## Caenorhabditis elegans TransThyretin-Related family domain (ttr-35)

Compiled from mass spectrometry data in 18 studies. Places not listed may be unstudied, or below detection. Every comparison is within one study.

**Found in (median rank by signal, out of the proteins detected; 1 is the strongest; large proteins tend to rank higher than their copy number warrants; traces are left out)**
adult worm — no. 440 of 1900 (1 study)
whole body — no. 1800 of 4900 (4 studies, 1100 to 2400)
dauer larva — no. 1700 of 3100 (1 study)
whole organism — no. 2000 of 3800 (5 studies, 1100 to 2300)
intestine — no. 1500 of 2100 (1 study)
whole animal — no. 2300 of 4300 (3 studies, 990 to 4000)
larva — no. 2100 of 3300 (1 study)
young adult — no. 2700 of 5200 (2 studies, 2300 to 3000)

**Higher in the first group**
adult day 10 vs adult day 1 — single whole adult Caenorhabditis elegans worms — 8.5-fold (n=10)
adult day 5 vs adult day 1 — single whole adult Caenorhabditis elegans worms — 6.4-fold (n=11)
UV-B (60 mJ/cm2, 6 h) vs mock treatment — whole L1 larvae of Caenorhabditis elegans (wild type N2) — 1.9-fold (n=5)
UV-B (60 mJ/cm2, 6 h) vs mock treatment — whole L1 larvae of Caenorhabditis elegans lin-52(n771) mutants — 2-fold (n=5)
day 5 vs day 1 of adulthood, wild type — whole adult C. elegans worms — 3.1-fold (n=4)
day 15 vs day 1 of adulthood, wild type — whole adult C. elegans worms — 2.6-fold (n=4)
daf-2(e1370) vs wild type, both at day 15 of adulthood — whole adult C. elegans worms — 2.3-fold (n=4)
adult day 12 vs adult day 2, both control RNAi — whole adult Caenorhabditis elegans worms fed E. coli HT115 — 2.7-fold (n=5)

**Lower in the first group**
mobility class C vs mobility class A — single whole aged Caenorhabditis elegans worms — 3-fold (n=10)
mobility class C vs mobility class B — single whole aged Caenorhabditis elegans worms — 3.2-fold (n=10)
ncl-1 RNAi vs control RNAi at adult day 12 — whole adult Caenorhabditis elegans worms fed E. coli HT115 — 1.6-fold (n=5)

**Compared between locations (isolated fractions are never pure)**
gonad vs intestine, single-worm tissue — Caenorhabditis elegans — 2.4-fold lower (n=6)
gonad vs intestine, tissue pooled from five worms — Caenorhabditis elegans — 3.4-fold lower (n=4)